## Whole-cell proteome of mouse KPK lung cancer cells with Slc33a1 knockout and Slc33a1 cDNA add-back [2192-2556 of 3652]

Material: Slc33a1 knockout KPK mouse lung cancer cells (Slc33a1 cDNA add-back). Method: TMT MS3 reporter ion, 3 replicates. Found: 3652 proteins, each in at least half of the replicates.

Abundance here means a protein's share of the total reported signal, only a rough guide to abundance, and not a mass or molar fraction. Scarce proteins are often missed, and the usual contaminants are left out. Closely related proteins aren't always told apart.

rank,symbol,protein name,share (ppm)
2192,Rp2,Protein XRP2,81
2193,Zdhhc13,Palmitoyltransferase ZDHHC13,81
2194,Arih1,E3 ubiquitin-protein ligase ARIH1,81
2195,Zmynd8,"Zinc finger, MYND-type-containing 8",81
2196,Cpne3,Copine-3,81
2197,Psmb4,Proteasome subunit beta type-4,81
2198,Mrpl14,Large ribosomal subunit protein uL14m,81
2199,Lamc1,Laminin subunit gamma-1,81
2200,Asap2,"Arf-GAP with SH3 domain, ANK repeat and PH domain-containing protein 2",81
2201,Mrpl16,Large ribosomal subunit protein uL16m,81
2202,Dock11,Dedicator of cytokinesis protein 11,81
2203,Exosc6,Exosome complex component MTR3,81
2204,Arpp19,cAMP-regulated phosphoprotein 19,81
2205,Vcpip1,Ubiquitinyl hydrolase 1,80
2206,Suds3,Sin3 histone deacetylase corepressor complex component SDS3,80
2207,Mrpl10,Large ribosomal subunit protein uL10m,80
2208,Arhgap18,Rho GTPase-activating protein 18,80
2209,Med24,Mediator complex subunit 24,80
2210,Bcl7b,B-cell CLL/lymphoma 7 protein family member B,80
2211,Tpp1,Tripeptidyl-peptidase 1,80
2212,Magt1,Dolichyl-diphosphooligosaccharide--protein glycosyltransferase subunit MAGT1,80
2213,Ppip5k2,Inositol hexakisphosphate and diphosphoinositol-pentakisphosphate kinase,80
2214,Atpaf2,ATP synthase mitochondrial F1 complex assembly factor 2,80
2215,Decr1,"2,4-dienoyl-CoA reductase [(3E)-enoyl-CoA-producing], mitochondrial",79
2216,Bptf,Bromodomain PHD finger transcription factor,79
2217,Shc1,SHC-transforming protein 1,79
2218,Prim2,DNA primase large subunit,79
2219,Zfand6,AN1-type zinc finger protein 6,79
2220,Lpcat3,Lysophospholipid acyltransferase 5,79
2221,Arfgef2,Brefeldin A-inhibited guanine nucleotide-exchange protein 2,79
2222,Hook3,Protein Hook homolog 3,79
2223,Itsn1,Intersectin-1,79
2224,Ddx28,Probable ATP-dependent RNA helicase DDX28,79
2225,Med8,Mediator of RNA polymerase II transcription subunit 8,79
2226,Isoc2a,Isochorismatase domain-containing protein 2A,79
2227,Prkag1,5'-AMP-activated protein kinase subunit gamma-1,78
2228,Polr3a,DNA-directed RNA polymerase subunit,78
2229,Dnajb12,DnaJ homolog subfamily B member 12,78
2230,Tmed4,Transmembrane emp24 domain-containing protein 4,78
2231,Gla,Alpha-galactosidase,78
2232,Irf2bpl,Probable E3 ubiquitin-protein ligase IRF2BPL,78
2233,Ctsz,Cathepsin Z,78
2234,Atp6v1c1,V-type proton ATPase subunit C 1,78
2235,Ppic,Peptidyl-prolyl cis-trans isomerase C,78
2236,Rras2,Ras-related protein R-Ras2,78
2237,Mrpl15,Large ribosomal subunit protein uL15m,78
2238,Anp32b,Acidic leucine-rich nuclear phosphoprotein 32 family member B,78
2239,Enpp1,Ectonucleotide pyrophosphatase/phosphodiesterase family member 1,78
2240,Cops3,COP9 signalosome complex subunit 3,78
2241,Kras,GTPase KRas,78
2242,Ptms,Parathymosin,78
2243,Nup35,Nucleoporin NUP35,77
2244,D8Ertd738e,Leydig cell tumor 10 kDa protein homolog,77
2245,Cubn,Cubilin,77
2246,Ndufab1,"Acyl carrier protein, mitochondrial",77
2247,Apbb2,Amyloid-beta A4 precursor protein-binding family B member 2,77
2248,Ccnd1,G1/S-specific cyclin-D1,77
2249,Ndufa11,Complex I-B14.7,76
2250,Cisd3,"CDGSH iron-sulfur domain-containing protein 3, mitochondrial",76
2251,Ntmt1,N-terminal Xaa-Pro-Lys N-methyltransferase 1,76
2252,Nelfe,Negative elongation factor E,76
2253,Pwp2,Periodic tryptophan protein 2 homolog,76
2254,Ralgapa2,Ral GTPase-activating protein subunit alpha-2,76
2255,Pou2f1,POU domain protein,76
2256,Cd276,CD276 antigen,76
2257,Kirrel1,Kin of IRRE-like protein 1,76
2258,Agpat1,1-acyl-sn-glycerol-3-phosphate acyltransferase,76
2259,Erlin1,Erlin-1,76
2260,Exosc8,Exosome complex component RRP43,76
2261,Acsl1,Long-chain-fatty-acid--CoA ligase 1,76
2262,Maip1,"m-AAA protease-interacting protein 1, mitochondrial",76
2263,Steap1,STEAP1 protein,76
2264,Trappc3,Trafficking protein particle complex subunit 3,75
2265,Pcf11,Pre-mRNA cleavage complex 2 protein Pcf11,75
2266,Nubpl,Iron-sulfur cluster transfer protein NUBPL,75
2267,Atf7ip,Activating transcription factor 7-interacting protein 1,75
2268,Echdc1,Ethylmalonyl-CoA decarboxylase,75
2269,Med4,Mediator of RNA polymerase II transcription subunit 4,75
2270,Ppm1l,Protein phosphatase 1L,75
2271,Eefsec,Selenocysteine-specific elongation factor,75
2272,Ermp1,Endoplasmic reticulum metallopeptidase 1,75
2273,Ddx10,Probable ATP-dependent RNA helicase DDX10,75
2274,Ano1,Anoctamin,75
2275,Rab3gap1,Rab3 GTPase-activating protein catalytic subunit,75
2276,Strn,Striatin,75
2277,Epn2,Epsin-2,74
2278,Fhod1,FH1/FH2 domain-containing protein 1,74
2279,Ncald,Neurocalcin-delta,74
2280,Mphosph10,U3 small nucleolar ribonucleoprotein protein MPP10,74
2281,Npm3,Nucleoplasmin-3,74
2282,Limd2,LIM domain-containing protein 2,74
2283,Clns1a,"Chloride channel, nucleotide sensitive 1A",74
2284,Prkcd,Protein kinase C delta type,74
2285,Nosip,Nitric oxide synthase-interacting protein,74
2286,Nelfcd,Negative elongation factor D,74
2287,Mrpl24,Large ribosomal subunit protein uL24m,74
2288,Abraxas2,BRISC complex subunit Abraxas 2,74
2289,Crebbp,Histone acetyltransferase,74
2290,Add1,Alpha-adducin,74
2291,Ints4,Integrator complex subunit 4,74
2292,Eif2ak2,"Interferon-induced, double-stranded RNA-activated protein kinase",74
2293,Clcn5,H(+)/Cl(-) exchange transporter 5,74
2294,Atp5mj,"ATP synthase F(0) complex subunit j, mitochondrial",74
2295,Matr3,Matrin-3,74
2296,Capza2,F-actin-capping protein subunit alpha-2,73
2297,Sntb2,Beta-2-syntrophin,73
2298,Ehmt1,Histone-lysine N-methyltransferase EHMT1,73
2299,Wdr12,Ribosome biogenesis protein WDR12,73
2300,Cwc15,Spliceosome-associated protein CWC15 homolog,73
2301,Cd47,Integrin-associated protein,73
2302,Gtf3c3,"General transcription factor IIIC, polypeptide 3",73
2303,Mepce,7SK snRNA methylphosphate capping enzyme,73
2304,Wdr18,WD repeat-containing protein 18,73
2305,Mbd2,Methyl-CpG-binding domain protein 2,73
2306,Echdc2,"Enoyl-CoA hydratase domain-containing protein 2, mitochondrial",73
2307,Ap3m1,AP-3 complex subunit mu-1,73
2308,Slmap,Sarcolemmal membrane-associated protein,73
2309,Lsm6,U6 snRNA-associated Sm-like protein LSm6,73
2310,Nt5dc2,5'-nucleotidase domain-containing 2,73
2311,Ctbp2,C-terminal-binding protein 2,72
2312,Ufc1,Ubiquitin-fold modifier-conjugating enzyme 1,72
2313,Akr1c13,Aldo-keto reductase family 1 member C13,72
2314,Cpd,Carboxypeptidase D,72
2315,Epn1,Epsin-1,72
2316,Prepl,Prolyl endopeptidase-like,72
2317,Mcm3ap,Germinal-center associated nuclear protein,71
2318,Rnaset2a,Ribonuclease T2-A,71
2319,Tpbg,Trophoblast glycoprotein,71
2320,Atp5if1,"ATPase inhibitor, mitochondrial",71
2321,Baiap2,BAR/IMD domain-containing adapter protein 2,71
2322,Gosr1,Golgi SNAP receptor complex member 1,71
2323,Exd2,Exonuclease 3'-5' domain-containing protein 2,71
2324,Tmem87a,Transmembrane protein 87A,71
2325,Snx5,Sorting nexin-5,71
2326,Fam177a1,Protein FAM177A1,71
2327,Atp1b1,Sodium/potassium-transporting ATPase subunit beta-1,71
2328,Spcs3,Signal peptidase complex subunit 3,71
2329,Nipbl,Nipped-B-like protein,71
2330,Srsf7,Serine/arginine-rich splicing factor 7,71
2331,Znf593,Zinc finger protein 593,71
2332,U2af1,Splicing factor U2AF 35 kDa subunit,71
2333,Grsf1,G-rich sequence factor 1,71
2334,Cul1,Cullin-1,70
2335,Pde12,"2',5'-phosphodiesterase 12",70
2336,Stxbp1,Syntaxin-binding protein 1,70
2337,Exosc4,Exosome complex component RRP41,70
2338,Ptpn23,Tyrosine-protein phosphatase non-receptor type 23,70
2339,Ikbip,Inhibitor of nuclear factor kappa-B kinase-interacting protein,70
2340,Hdhd5,Haloacid dehalogenase-like hydrolase domain-containing 5,70
2341,Dnajc16,DnaJ homolog subfamily C member 16,70
2342,Cdkn2b,Cyclin-dependent kinase 4 inhibitor B,70
2343,Itprid2,Protein ITPRID2,70
2344,Pcdh1,Protocadherin 1,70
2345,Cox4i1,"Cytochrome c oxidase subunit 4 isoform 1, mitochondrial",70
2346,Dmap1,DNA methyltransferase 1-associated protein 1,70
2347,Fermt2,Fermitin family homolog 2,70
2348,Otud7b,OTU domain-containing protein 7B,70
2349,Rbsn,Rabenosyn-5,70
2350,Abcb7,"Iron-sulfur clusters transporter ABCB7, mitochondrial",69
2351,Acad8,"Isobutyryl-CoA dehydrogenase, mitochondrial",69
2352,Dhodh,"Dihydroorotate dehydrogenase (quinone), mitochondrial",69
2353,Plxna1,Plexin-A1,69
2354,Utp14a,U3 small nucleolar RNA-associated protein 14 homolog A,69
2355,Xrcc1,DNA repair protein XRCC1,69
2356,Shoc2,Leucine-rich repeat protein SHOC-2,69
2357,Arhgef18,Rho guanine nucleotide exchange factor 18,69
2358,Ercc3,General transcription and DNA repair factor IIH helicase/translocase subunit XPB,69
2359,Npepl1,Probable aminopeptidase NPEPL1,69
2360,Strip1,Striatin-interacting protein 1,69
2361,Mrpl32,Large ribosomal subunit protein bL32m,69
2362,Cnot3,CCR4-NOT transcription complex subunit 3,69
2363,App,Amyloid-beta precursor protein,69
2364,Washc4,WASH complex subunit 4,69
2365,Acp2,Lysosomal acid phosphatase,68
2366,Stam2,Signal transducing adapter molecule 2,68
2367,Ube2d2,Ubiquitin-conjugating enzyme E2 D2,68
2368,Usp19,Ubiquitin carboxyl-terminal hydrolase 19,68
2369,Cherp,Calcium homeostasis endoplasmic reticulum protein,68
2370,Sugt1,Protein SGT1 homolog,68
2371,Rab5b,Ras-related protein Rab-5B,68
2372,Paxip1,PAX-interacting protein 1,68
2373,Hdhd3,Haloacid dehalogenase-like hydrolase domain-containing protein 3,68
2374,Dkc1,H/ACA ribonucleoprotein complex subunit DKC1,68
2375,Nisch,Nischarin,68
2376,Eml4,Echinoderm microtubule-associated protein-like 4,68
2377,Pacsin3,Protein kinase C and casein kinase II substrate protein 3,68
2378,Ncs1,Neuronal calcium sensor 1,68
2379,Fars2,Phenylalanyl-tRNA synthetase,68
2380,Actr1a,Alpha-centractin,67
2381,Mon2,Protein MON2 homolog,67
2382,Pnn,Pinin,67
2383,Dbi,Acyl-CoA-binding protein,67
2384,Ampd2,AMP deaminase 2,67
2385,Tamm41,"Phosphatidate cytidylyltransferase, mitochondrial",67
2386,Cdh13,Cadherin-13,67
2387,Exoc7,Exocyst complex component 7,67
2388,Smad2,Mothers against decapentaplegic homolog 2,67
2389,Prrc1,Protein PRRC1,67
2390,Srp14,Signal recognition particle 14 kDa protein,67
2391,Pars2,Prolyl-tRNA synthetase,67
2392,Chchd5,Coiled-coil-helix-coiled-coil-helix domain-containing protein 5,67
2393,Vps33a,Vacuolar protein sorting-associated protein 33A,67
2394,Bri3bp,BRI3-binding protein,67
2395,Selenof,Selenoprotein F,67
2396,Snx12,Sorting nexin-12,67
2397,Zranb2,Zinc finger Ran-binding domain-containing protein 2,67
2398,Nhsl3,NHS-like protein 3,67
2399,Galnt1,Polypeptide N-acetylgalactosaminyltransferase 1,66
2400,Rcor1,REST corepressor 1,66
2401,Cstf2t,Cleavage stimulation factor subunit 2 tau variant,66
2402,Cert1,Ceramide transfer protein,66
2403,Gtf2f1,General transcription factor IIF subunit 1,66
2404,Wdr46,WD repeat-containing protein 46,66
2405,Fastkd2,"FAST kinase domain-containing protein 2, mitochondrial",66
2406,Nectin2,Nectin-2,65
2407,Pak4,Serine/threonine-protein kinase PAK 4,65
2408,Dcaf7,DDB1- and CUL4-associated factor 7,65
2409,Pdf,"Peptide deformylase, mitochondrial",65
2410,Gtpbp10,GTP-binding protein 10,65
2411,P3h4,Endoplasmic reticulum protein SC65,65
2412,Ascc2,Activating signal cointegrator 1 complex subunit 2,65
2413,Get3,ATPase GET3,65
2414,Rab31,"RAB31, member RAS oncogene family",65
2415,Zfpl1,Zinc finger protein-like 1,65
2416,Tst,Thiosulfate sulfurtransferase,65
2417,Afg2a,ATPase family gene 2 protein homolog A,64
2418,Kdsr,3-ketodihydrosphingosine reductase,64
2419,Ppif,"Peptidyl-prolyl cis-trans isomerase F, mitochondrial",64
2420,Dennd11,DENN domain-containing protein 11,64
2421,Hsdl2,Hydroxysteroid dehydrogenase-like protein 2,64
2422,Nup188,Nucleoporin NUP188,64
2423,Exoc5,Exocyst complex component 5,64
2424,Plpbp,Pyridoxal phosphate homeostasis protein,64
2425,Cnn2,Calponin-2,64
2426,Fam107b,Protein FAM107B,64
2427,Cpne8,Copine-8,64
2428,Rpl37a,Large ribosomal subunit protein eL43,64
2429,Tex10,Testis-expressed protein 10,64
2430,Akap9,A-kinase anchor protein 9,64
2431,Mesd,LRP chaperone MESD,64
2432,Cnot7,CCR4-NOT transcription complex subunit 7,64
2433,Arid1a,AT-rich interactive domain-containing protein 1A,64
2434,Ube3c,Ubiquitin-protein ligase E3C,63
2435,H2ac11,Histone H2A type 1-G,63
2436,Arhgef5,Rho guanine nucleotide exchange factor 5,63
2437,Pdk1,"[Pyruvate dehydrogenase (acetyl-transferring)] kinase isozyme 1, mitochondrial",63
2438,Asap1,"Arf-GAP with SH3 domain, ANK repeat and PH domain-containing protein 1",63
2439,Csnk1d,Casein kinase I isoform delta,63
2440,Ddi2,Protein DDI1 homolog 2,63
2441,Ddx56,Probable ATP-dependent RNA helicase DDX56,63
2442,Maged1,Melanoma-associated antigen D1,63
2443,Igf1r,Insulin-like growth factor 1 receptor,63
2444,Slc39a10,Zinc transporter ZIP10,63
2445,Rock1,Rho-associated protein kinase 1,62
2446,Cd9,CD9 antigen,62
2447,Snrpe,Small nuclear ribonucleoprotein E,62
2448,Mettl16,U6 small nuclear RNA (adenine-(43)-N(6))-methyltransferase,62
2449,Nelfa,Negative elongation factor A,62
2450,Ldhd,"Probable D-lactate dehydrogenase, mitochondrial",62
2451,Rfc2,Replication factor C subunit 2,62
2452,Psmb6,Proteasome subunit beta type-6,62
2453,Polr1e,DNA-directed RNA polymerase I subunit RPA49,62
2454,Aqp5,Aquaporin-5,62
2455,Sdc1,Syndecan-1,62
2456,Pitpnb,Phosphatidylinositol transfer protein beta isoform,62
2457,Bcl2l1,Bcl-2-like protein 1,62
2458,Myo1b,Myo1b protein,62
2459,Bag3,BAG family molecular chaperone regulator 3,61
2460,Sec23b,Protein transport protein Sec23B,61
2461,Snrpn,Small nuclear ribonucleoprotein-associated protein N,61
2462,Casp6,Caspase-6,61
2463,Fkbp10,Peptidyl-prolyl cis-trans isomerase FKBP10,61
2464,Pnpla8,Calcium-independent phospholipase A2-gamma,61
2465,Ppp1r14b,Protein phosphatase 1 regulatory subunit 14B,61
2466,Riox2,Ribosomal oxygenase 2,61
2467,Mrps10,"28S ribosomal protein S10, mitochondrial",61
2468,Ckap2l,Cytoskeleton-associated protein 2-like,61
2469,Q91Z58,Uncharacterized protein C6orf132 homolog,61
2470,Rbm33,RNA-binding protein 33,61
2471,Impdh1,Inosine-5'-monophosphate dehydrogenase,61
2472,Use1,USE1-like protein,61
2473,RO60,RNA-binding protein Ro60,61
2474,Snx3,Sorting nexin-3,61
2475,Dnajb6,DnaJ homolog subfamily B member 6,61
2476,Nup37,Nucleoporin Nup37,61
2477,Dhrs7,Dehydrogenase/reductase SDR family member 7,60
2478,Eral1,"GTPase Era, mitochondrial",60
2479,Ppm1g,Protein phosphatase 1G,60
2480,Klhdc4,Kelch domain-containing protein 4,60
2481,Ttc1,Tetratricopeptide repeat protein 1,60
2482,Cetn2,Centrin-2,60
2483,Raly,RNA-binding protein Raly,60
2484,Ppp2r5e,Serine/threonine-protein phosphatase 2A 56 kDa regulatory subunit epsilon isoform,60
2485,Ndufa2,NADH dehydrogenase [ubiquinone] 1 alpha subcomplex subunit 2,60
2486,Cox6a1,Cytochrome c oxidase subunit,60
2487,Lrrc57,Leucine rich repeat containing 57,60
2488,Ppp1r21,Protein phosphatase 1 regulatory subunit 21,60
2489,Ppil4,Peptidyl-prolyl cis-trans isomerase-like 4,60
2490,Trmu,Mitochondrial tRNA-specific 2-thiouridylase 1,59
2491,Rab3gap2,Rab3 GTPase-activating protein non-catalytic subunit,59
2492,Tes3-ps,DCN1-like protein,59
2493,Elp1,Elongator complex protein 1,59
2494,Rida,2-iminobutanoate/2-iminopropanoate deaminase,59
2495,Llgl1,Lethal(2) giant larvae protein homolog 1,59
2496,Gsdmd,Gasdermin-D,59
2497,Srsf3,Serine/arginine-rich splicing factor 3,59
2498,Ep400,E1A-binding protein p400,59
2499,Vwa5a,von Willebrand factor A domain-containing protein 5A,59
2500,Vps37b,Vacuolar protein sorting-associated protein 37B,59
2501,Retreg3,Reticulophagy regulator 3,59
2502,Hsd17b8,(3R)-3-hydroxyacyl-CoA dehydrogenase,59
2503,Lss,Lanosterol synthase,59
2504,Zgpat,Zinc finger CCCH-type with G patch domain-containing protein,59
2505,Ifi204,Interferon-activable protein 204,59
2506,Eif2b5,Translation initiation factor eIF2B subunit epsilon,59
2507,Mars2,"Methionine--tRNA ligase, mitochondrial",59
2508,Ccz1,Vacuolar fusion protein CCZ1 homolog,58
2509,Ppp2r2a,Serine/threonine-protein phosphatase 2A 55 kDa regulatory subunit B alpha isoform,58
2510,Xrn1,5'-3' exoribonuclease 1,58
2511,Kpna6,Importin subunit alpha-7,58
2512,Skic2,Superkiller complex protein 2,58
2513,M6pr,Cation-dependent mannose-6-phosphate receptor,58
2514,Mrps11,"28S ribosomal protein S11, mitochondrial",58
2515,Mrpl48,"39S ribosomal protein L48, mitochondrial",58
2516,Mtmr10,Myotubularin-related protein 10,58
2517,Rab3b,Ras-related protein Rab-3B,58
2518,Noa1,Nitric oxide-associated protein 1,58
2519,Pam,Peptidyl-glycine alpha-amidating monooxygenase,58
2520,Otud6b,Ubiquitinyl hydrolase 1,58
2521,Memo1,Protein MEMO1,58
2522,Pcyox1l,Prenylcysteine oxidase 1-like,58
2523,Sptlc2,Serine palmitoyltransferase 2,58
2524,Carmil1,F-actin-uncapping protein LRRC16A,57
2525,Dcp1a,mRNA-decapping enzyme 1A,57
2526,Tle3,Transducin-like enhancer protein 3,57
2527,Scyl1,N-terminal kinase-like protein,57
2528,Dmac2,Distal membrane-arm assembly complex protein 2,57
2529,Dnajc9,DnaJ homolog subfamily C member 9,57
2530,Med21,Mediator of RNA polymerase II transcription subunit 21,57
2531,Csl,Citrate synthase,57
2532,Dhx16,RNA helicase,57
2533,Camk2g,Calcium/calmodulin-dependent protein kinase type II subunit gamma,57
2534,Dnajb4,DnaJ homolog subfamily B member 4,57
2535,Ddx51,ATP-dependent RNA helicase DDX51,56
2536,Exoc3,Exocyst complex component 3,56
2537,Fam91a1,Protein FAM91A1,56
2538,Erh,Enhancer of rudimentary homolog,56
2539,Fam98a,Protein FAM98A,56
2540,Crybg1,Crystallin beta-gamma domain-containing 1,56
2541,Pigs,GPI-anchor transamidase component PIGS,56
2542,Eif2b1,Translation initiation factor eIF2B subunit alpha,56
2543,Ints14,Integrator complex subunit 14,56
2544,Pola2,DNA polymerase alpha subunit B,56
2545,Nsun4,5-cytosine rRNA methyltransferase NSUN4,56
2546,Son,Protein SON,56
2547,Slc25a11,Mitochondrial 2-oxoglutarate/malate carrier protein,56
2548,Hscb,Iron-sulfur cluster co-chaperone protein HscB,56
2549,Unc119b,Protein unc-119 homolog B,56
2550,Gnl3l,Guanine nucleotide-binding protein-like 3-like protein,56
2551,Ube4b,Ubiquitin conjugation factor E4 B,56
2552,Ak5,Adenylate kinase isoenzyme 5,56
2553,Cbr1,Carbonyl reductase [NADPH] 1,55
2554,Gdpd1,Lysophospholipase D GDPD1,55
2555,Exosc7,Exosome complex exonuclease RRP42,55
2556,Lclat1,Lysocardiolipin acyltransferase 1,55